# Drosophila melanogaster Pgk Phosphoglycerate kinase [Q01604]

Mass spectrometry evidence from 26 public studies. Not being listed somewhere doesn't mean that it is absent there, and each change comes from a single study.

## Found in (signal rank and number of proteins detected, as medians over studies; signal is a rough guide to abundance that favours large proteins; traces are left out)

preblastoderm embryo extract  no. 20 of 2500 (1 study)
S2R+ cells  no. 68 of 4200 (1 study)
head  no. 74 of 4600 (4 studies, 38 to 87)
whole body  no. 70 of 3100 (3 studies, 58 to 79)
embryo  no. 53 of 1600 (1 study)
prepupa  no. 130 of 6900 (1 study)
larva  no. 140 of 5100 (2 studies, 110 to 170)
flight muscle  no. 110 of 2200 (1 study)
S2 cells (Drosophila melanogaster with Cricket paralysis virus)  no. 160 of 1400 (1 study)
S2 cells  no. 180 of 1400 (1 study)
testis  no. 510 of 5700 (1 study)
midgut  no. 260 of 1400 (3 studies, 160 to 580)
male accessory gland  no. 300 of 1500 (1 study)
female reproductive tract  no. 570 of 1700 (1 study)

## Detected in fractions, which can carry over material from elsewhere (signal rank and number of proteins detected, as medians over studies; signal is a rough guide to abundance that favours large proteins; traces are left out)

brain, mitochondria  no. 29 of 2000 (1 study)
L2-4 cells, cytoplasm  no. 200 of 3300 (1 study)
L2-4 cells, membranes  no. 320 of 3900 (1 study)
ovarian somatic cells, chromatin  no. 160 of 690 (1 study)
L2-4 cells, soluble nuclear extract  no. 500 of 3800 (1 study)
L2-4 cells, chromatin  no. 510 of 3400 (1 study)
embryo, nuclear matrix  no. 330 of 1300 (1 study)

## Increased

P. entomophila infection (6 h) vs uninfected, in dissected guts of adult male Drosophila melanogaster: 1.5× (n=5)
P. entomophila infection (16 h) vs uninfected, in dissected guts of adult male Drosophila melanogaster: 1.7× (n=5)
P. entomophila infection (16 h) vs uninfected, in dissected guts of adult female Drosophila melanogaster: 1.9× (n=5)

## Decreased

POLγ exonuclease-deficient mtDNA mutator vs tamas wild-type control, in fat body of third instar Drosophila melanogaster larvae: 1.9× (n=4)
salm knockdown vs wild type, in indirect flight muscles of adult Drosophila melanogaster: 3× (n=2)

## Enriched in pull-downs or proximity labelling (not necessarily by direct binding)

Golgi Mgat2-TurboID vs cytosolic V5-TurboID labeling, in NeutrAvidin pull-downs of biotinylated proteins from fat body of Drosophila melanogaster larvae 6 h after wing imaginal disc ablation: 5.3× (n=3)
ER BirA*G3-ER vs cytosolic V5-TurboID labeling, in NeutrAvidin pull-downs of biotinylated proteins from fat body of Drosophila melanogaster larvae 6 h after wing imaginal disc ablation: 5.9× (n=3)
Golgi Mgat2-TurboID vs cytosolic V5-TurboID labeling, in NeutrAvidin pull-downs of biotinylated proteins from fat body of Drosophila melanogaster larvae 0 h after wing imaginal disc ablation: 4.1× (n=3)
ER BirA*G3-ER vs cytosolic V5-TurboID labeling, in NeutrAvidin pull-downs of biotinylated proteins from fat body of Drosophila melanogaster larvae 0 h after wing imaginal disc ablation: 8× (n=3)
Golgi Mgat2-TurboID vs lacZ without TurboID, in NeutrAvidin pull-downs of biotinylated proteins from fat body of non-ablated Drosophila melanogaster larvae, sampled at the 0 h time point: 5× (n=3)
dSTING-MiniTurbo pull-down vs EGFP control, in streptavidin pull-downs of biotinylated proteins from Drosophila S2 cells: 2.4× (n=6)

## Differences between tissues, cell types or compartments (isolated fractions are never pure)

jump muscle vs flight muscle, in Drosophila melanogaster: 6.7× lower (n=2)